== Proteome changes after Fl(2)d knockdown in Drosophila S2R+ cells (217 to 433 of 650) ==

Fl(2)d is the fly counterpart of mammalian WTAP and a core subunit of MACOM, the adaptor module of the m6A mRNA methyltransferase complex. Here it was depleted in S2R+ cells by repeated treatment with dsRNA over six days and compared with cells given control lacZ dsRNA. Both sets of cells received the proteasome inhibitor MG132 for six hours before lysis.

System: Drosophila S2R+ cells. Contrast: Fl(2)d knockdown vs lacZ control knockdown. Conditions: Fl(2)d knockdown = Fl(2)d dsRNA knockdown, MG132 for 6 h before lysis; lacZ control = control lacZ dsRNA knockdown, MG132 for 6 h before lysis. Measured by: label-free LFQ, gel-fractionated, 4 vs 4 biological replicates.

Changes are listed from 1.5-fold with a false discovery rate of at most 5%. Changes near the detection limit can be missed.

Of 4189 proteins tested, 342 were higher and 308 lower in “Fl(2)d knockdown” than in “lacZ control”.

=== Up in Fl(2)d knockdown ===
gene	protein	fold	q
BcDNA:RH61042	FI09328p	2-fold	0.006
barc	Barricade, isoform A	2-fold	0.0002
CG7457	Tonsoku-like protein	2-fold	0.003
Taf5	Transcription initiation factor TFIID subunit 5	2-fold	0.0009
CG10737-RC	Uncharacterized protein, isoform W	2-fold	0.007
Gns	SD21168p	2-fold	0.0001
Lis-1	Lissencephaly-1 homolog	2-fold	0.0001
zfh1	Zinc finger protein 1	2-fold	0.0005
gas	carboxylesterase	2-fold	0.003
CG8108	CG8108, isoform A	1.9-fold	0.0001
CG1344	CG1344, isoform A	1.9-fold	0.003
Moca-cyp	Moca-cyp, isoform A	1.9-fold	0.002
Gas41	YEATS domain-containing protein 4	1.9-fold	0.004
Zcchc7	Zinc finger CCHC domain-containing protein 7	1.9-fold	0.02
gbb	Protein 60A	1.9-fold	5e-05
Su(z)2	Protein suppressor 2 of zeste	1.9-fold	0.002
CG44251	Uncharacterized protein, isoform B	1.9-fold	0.006
mnb	Serine/threonine-protein kinase minibrain	1.9-fold	0.002
Drice	Caspase drICE	1.9-fold	0.0005
Dmel\CG11696	LD18373p	1.9-fold	0.003
SC35	LD32469p	1.9-fold	0.002
Dmel\CG16953	GH12359p	1.9-fold	0.01
Dmel\CG6766	Endoplasmic reticulum lectin 1	1.9-fold	0.0004
Unc50	Protein unc-50 homolog	1.9-fold	0.02
mEFG1	Elongation factor G, mitochondrial	1.9-fold	0.0003
AdipoR	Adiponectin receptor protein	1.9-fold	0.002
sra	Protein sarah	1.9-fold	0.002
caly	Ubiquitin carboxyl-terminal hydrolase calypso	1.9-fold	0.002
ArfGAP1	ADP-ribosylation factor GTPase activating protein 1, isoform B	1.9-fold	0.0005
MBD-like	Methyl-CpG binding domain protein-like, isoform B	1.9-fold	0.008
oys	Lysophospholipid acyltransferase 6	1.9-fold	0.01
msb1l	LD32040p	1.8-fold	0.004
BcDNA.GH02384	BcDNA.GH02384	1.8-fold	0.0006
CG33331	Phosphatidate cytidylyltransferase, mitochondrial	1.8-fold	0.003
tgo	Aryl hydrocarbon receptor nuclear translocator homolog	1.8-fold	0.008
ocm	Over compensating males, isoform A	1.8-fold	0.003
LTV1	Protein LTV1 homolog	1.8-fold	0.0009
Steep1	STING ER exit protein	1.8-fold	0.008
CG43320	HSPB1 associated protein 1	1.8-fold	0.007
CG4645	Protein YIPF	1.8-fold	0.008
CG4594	CG4594, isoform A	1.8-fold	0.004
CG4036	CG4036, isoform A	1.8-fold	0.001
Larp4B	La-related protein Larp4B	1.8-fold	3e-05
Pitslre	Serine/threonine-protein kinase PITSLRE	1.8-fold	0.0009
CG13795-RB	Transporter	1.8-fold	0.02
hay	General transcription and DNA repair factor IIH helicase/translocase subunit XPB	1.8-fold	0.03
mRpL28	Large ribosomal subunit protein bL28m	1.8-fold	0.003
milt	Trafficking kinesin-binding protein milt	1.8-fold	0.0004
CG11839	ZNF380 coiled-coil domain-containing protein	1.8-fold	0.0007
CG8176	CG8176, isoform A	1.8-fold	0.005
gwl	Greatwall, isoform B	1.8-fold	0.04
qkr58E-3	QKR58E-3	1.8-fold	0.0001
Xpd	Xeroderma pigmentosum D ortholog	1.8-fold	0.0002
Dmel\CG15141	LD24839p	1.8-fold	0.0003
galla-1	MIP18 family protein galla-1	1.8-fold	0.006
CG7997	CG7997, isoform A	1.8-fold	0.0005
Fib	rRNA 2'-O-methyltransferase fibrillarin	1.8-fold	0.0001
RpS27A/RpL40/Ubi-p63E	Ubiquitin-ribosomal protein eS31 fusion protein	1.8-fold	0.0001
CG17202	c-Myc-binding protein homolog	1.8-fold	0.02
SCaMC	Short Calcium-binding mitochondrial carrier, isoform D	1.8-fold	0.002
lola	Longitudinals lacking protein, isoforms A/B/D/L	1.8-fold	0.0003
cactin	Splicing factor Cactin	1.8-fold	0.03
AdenoK	Adenosine kinase, isoform A	1.8-fold	9e-05
rno	PHD finger protein rhinoceros	1.8-fold	0.01
ct	Homeobox protein cut	1.8-fold	0.01
Slc45-1	LP09277p	1.8-fold	0.009
Tim14	Mitochondrial import inner membrane translocase subunit TIM14	1.8-fold	0.003
Dmel\CG14411	FI17948p1	1.8-fold	0.004
CG5555	CG5555, isoform A	1.8-fold	0.001
Gmd	GDP-mannose 4,6 dehydratase	1.8-fold	0.01
MFS16	Major facilitator superfamily transporter 16, isoform A	1.8-fold	0.03
TRAM	Translocating chain-associated membrane protein	1.8-fold	0.02
CG8289	CG8289, isoform B	1.8-fold	0.02
CG45186	Supervillin, isoform AE	1.8-fold	0.01
CG7701	Uncharacterized protein, isoform D	1.7-fold	0.01
lark	RNA-binding protein lark	1.7-fold	3e-05
tlk	Tousled-like kinase, isoform I	1.7-fold	0.002
qkr58E-2	Quaking related 58E-2, isoform A	1.7-fold	0.0004
FucT6	Alpha-(1,6)-fucosyltransferase	1.7-fold	0.002
levy	Levy, isoform A	1.7-fold	0.007
ear	ENL/AF9-related, isoform A	1.7-fold	0.001
SCCRO4	DCN1-like protein 4	1.7-fold	0.04
CG7433	CG7433, isoform A	1.7-fold	0.0003
Cks30A	Cyclin-dependent kinases regulatory subunit	1.7-fold	0.004
Wdr92	IP21091p	1.7-fold	0.02
Edc3	Enhancer of mRNA-decapping protein 3	1.7-fold	0.0006
Bub3	Bub3, isoform A	1.7-fold	0.0001
fs(1)h	Homeotic protein female sterile	1.7-fold	0.0005
Fkbp12	Peptidyl-prolyl cis-trans isomerase Fkbp12	1.7-fold	0.0002
waw	Translation factor waclaw, mitochondrial	1.7-fold	0.0007
Abl	Tyrosine-protein kinase Abl	1.7-fold	0.0002
Dmel\CG15814	FI05221p	1.7-fold	0.008
dalao	Brahma associated protein 111kD	1.7-fold	5e-05
CG18490	FI22313p1	1.7-fold	0.03
Upf3	FI21285p1	1.7-fold	0.002
CG1673	Branched-chain-amino-acid aminotransferase	1.7-fold	0.003
Kdm2	JmjC domain-containing histone demethylation protein 1	1.7-fold	0.008
Sec63	RE14391p	1.7-fold	7e-05
rump	FI21236p1	1.7-fold	0.0002
CdGAPr	GTPase-activating protein CdGAPr	1.7-fold	0.01
nocte	No circadian temperature entrainment, isoform D	1.7-fold	5e-05
Tdg	G/T mismatch-specific thymine DNA glycosylase	1.7-fold	0.04
D19A	D19A	1.7-fold	0.005
Tmtc3	Protein O-mannosyl-transferase Tmtc3	1.7-fold	0.02
Nmnat	Nicotinamide-nucleotide adenylyltransferase	1.7-fold	0.0002
Pmm2	Phosphomannomutase	1.7-fold	0.0002
Nelf-A	Negative elongation factor A	1.7-fold	0.004
CG9776	Zinc finger matrin-type protein CG9776	1.7-fold	0.01
dik	Diskette	1.7-fold	0.02

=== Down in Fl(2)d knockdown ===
gene	description	fold	q
His2A	Histone H2A	1.9-fold	0.004
Trs23	Trafficking protein particle complex subunit	1.9-fold	0.0008
ctp	Dynein light chain 1, cytoplasmic	1.9-fold	0.05
BcDNA:GH19585	GH19585p	1.9-fold	0.01
Dmel\CG14966	RE68649p	1.9-fold	0.001
Ugt35A1	LD21102p	1.9-fold	0.0004
NAA20		1.8-fold	0.0009
Src64B	Tyrosine-protein kinase Src64B	1.8-fold	0.001
COX7A	Cytochrome c oxidase subunit 7A, mitochondrial	1.8-fold	0.02
CG8135	LMBR1 domain-containing protein 2 homolog	1.8-fold	0.003
Dmel\CG14646	RE35255p	1.8-fold	0.0008
Atg17	Autophagy-related 17, isoform B	1.8-fold	0.002
Dmel\CG10343	GM16226p	1.8-fold	0.009
Mec2	Mec2	1.8-fold	2e-05
Dmel\CG44242	GM12693p	1.8-fold	0.03
plum	MIP08606p	1.8-fold	0.004
CG7519	CG7519, isoform A	1.8-fold	0.0006
Tl	Protein toll	1.8-fold	0.003
aux	Auxilin, isoform C	1.8-fold	0.0005
Dmel\CG15317	IP06839p	1.8-fold	0.007
Psf1	DNA replication complex GINS protein PSF1	1.8-fold	0.0007
NC2beta	Protein Dr1	1.8-fold	0.002
Vps25	Vacuolar protein-sorting-associated protein 25	1.8-fold	0.003
Dmel\CG3847	LD24968p	1.8-fold	0.0002
Pfdn6	Probable prefoldin subunit 6	1.8-fold	0.0008
awd	Nucleoside diphosphate kinase	1.8-fold	0.002
CG6983	CG6983, isoform A	1.8-fold	0.003
Snp	3'-5' exonuclease Snipper	1.8-fold	0.0008
CG7970	CG7970, isoform A	1.8-fold	0.0005
Ubc7	Ubiquitin-conjugating enzyme E2 G2	1.8-fold	0.0006
Dmel\CG13124	GH06222p	1.8-fold	0.002
CG5515-RA	CG5515, isoform A	1.8-fold	0.03
RpS26	Small ribosomal subunit protein eS26	1.8-fold	0.009
Csat	CMP-sialic acid/UDP-galactose transporter	1.8-fold	0.0006
CG1943	CG1943, isoform A	1.8-fold	0.0001
GstE8	Glutathione S transferase E8, isoform A	1.8-fold	0.002
Lamtor3	Ragulator complex protein LAMTOR3 homolog	1.8-fold	0.009
CG9922	CG9922, isoform A	1.8-fold	0.002
LRP1	LDL receptor protein 1, isoform G	1.8-fold	0.0004
Thg	Probable tRNA(His) guanylyltransferase	1.7-fold	0.002
l(1)G0230	ATP synthase, delta subunit, isoform A	1.7-fold	0.01
Dcr-1	Endoribonuclease Dcr-1	1.7-fold	0.002
Sat	SD26038p	1.7-fold	0.005
Indy	Protein I'm not dead yet	1.7-fold	0.02
stac	Protein unc-13 homolog 4B	1.7-fold	0.0003
RpLP2	Large ribosomal subunit protein P2	1.7-fold	0.003
fwd	Four wheel drive, isoform C	1.7-fold	0.001
mtSSB	Single-stranded DNA-binding protein, mitochondrial	1.7-fold	0.002
Dmel\CG11961	FXNA-like protease	1.7-fold	0.0003
RpS10a	Small ribosomal subunit protein eS10A	1.7-fold	0.003
sda	AT30002p	1.7-fold	0.02
BcDNA:RE44624	RE44624p	1.7-fold	0.05
Act5C	Actin-5C	1.7-fold	0.0004
elm	Ethanol sensitive with low memory, isoform A	1.7-fold	0.04
CG31548	Ketoreductase domain-containing protein	1.7-fold	0.002
Piezo	Piezo-type mechanosensitive ion channel component	1.7-fold	0.005
CG7920	CG7920, isoform A	1.7-fold	3e-05
mago	Protein mago nashi	1.7-fold	0.009
Tango14	ditrans,polycis-polyprenyl diphosphate synthase [(2E,6E)-farnesyldiphosphate specific]	1.7-fold	0.002
Dmel\CG17249	LD14179p	1.7-fold	0.004
Dmel\CG13220	GEO09659p1	1.7-fold	0.002
Als2	Alsin homolog	1.7-fold	0.003
ND-51	NADH dehydrogenase [ubiquinone] flavoprotein 1, mitochondrial	1.7-fold	0.02
mRpL40	Mitochondrial ribosomal protein L40	1.7-fold	0.01
mRNA-cap	mRNA-capping enzyme	1.7-fold	0.003
Dmel\CG32147	RE07960p	1.7-fold	0.0009
mv	Lysosomal-trafficking regulator	1.7-fold	0.006
Vha13	V-type proton ATPase subunit G	1.7-fold	0.0002
CG3558	FHIP family protein CG3558	1.7-fold	0.004
Arpc5	Actin-related protein 2/3 complex subunit 5	1.7-fold	0.002
Acox57D-p	Acyl-coenzyme A oxidase	1.7-fold	0.001
Ack	Activated Cdc42 kinase Ack	1.7-fold	0.006
Usp47	Ubiquitin carboxyl-terminal hydrolase 47	1.7-fold	0.002
Rab2	Ras-related protein Rab-2	1.7-fold	0.003
SmD2	Probable small nuclear ribonucleoprotein Sm D2	1.7-fold	0.003
Prosbeta3	Proteasome subunit beta type-3	1.7-fold	0.007
Enoph	Enolase-phosphatase E1	1.7-fold	0.002
CG42788	Uncharacterized protein, isoform C	1.6-fold	0.01
ird1	Vacuolar protein sorting 15, isoform A	1.6-fold	0.005
CG15879	AB hydrolase-1 domain-containing protein	1.6-fold	0.02
Grx3	LD40224p	1.6-fold	0.004
fbp	Fructose-1,6-bisphosphatase, isoform C	1.6-fold	0.0004
MagR	Iron-sulfur cluster assembly 1 homolog, mitochondrial	1.6-fold	0.03
Tpi	Triosephosphate isomerase	1.6-fold	0.0008
Alg-2	Apoptosis-linked gene-2	1.6-fold	0.006
SIDL	Trafficking protein particle complex subunit 10	1.6-fold	0.007
Fgop2	FGFR1 oncogene partner 2 homolog	1.6-fold	0.03
ClC-c	Chloride channel protein	1.6-fold	0.008
Ldh	L-lactate dehydrogenase	1.6-fold	5e-05
IleRS-m	isoleucine--tRNA ligase	1.6-fold	0.004
CG31126	BolA-like protein DDB_G0274169	1.6-fold	0.002
pita	Zinc finger protein pita	1.6-fold	0.005
CG13531	Uncharacterized protein, isoform B	1.6-fold	0.03
cnk	Connector enhancer of KSR protein CNK	1.6-fold	0.03
plx	Pollux, isoform F	1.6-fold	0.003
Dmel\CG7600	Protein FAM91A1	1.6-fold	0.0009
Dmel\CG3704	GPN-loop GTPase	1.6-fold	0.001
Dmel\CG33523	LP10490p	1.6-fold	0.001
cib	Ciboulot, isoform A	1.6-fold	0.0004
mRpL48	Mitochondrial ribosomal protein L48, isoform A	1.6-fold	0.005
mmy	UDP-N-acetylglucosamine diphosphorylase	1.6-fold	0.01
mu2	Mutator 2, isoform B	1.6-fold	0.03
T3dh	Probable hydroxyacid-oxoacid transhydrogenase, mitochondrial	1.6-fold	0.002
raw	Raw, isoform A	1.6-fold	0.04
Ctns	Cystinosin	1.6-fold	0.02
betaTub97EF	Beta-Tubulin at 97EF, isoform C	1.6-fold	0.0001
CG7006	60S ribosome subunit biogenesis protein NIP7 homolog	1.6-fold	0.01
Dmel\CG1265	Solute carrier family 66 member 3	1.6-fold	0.006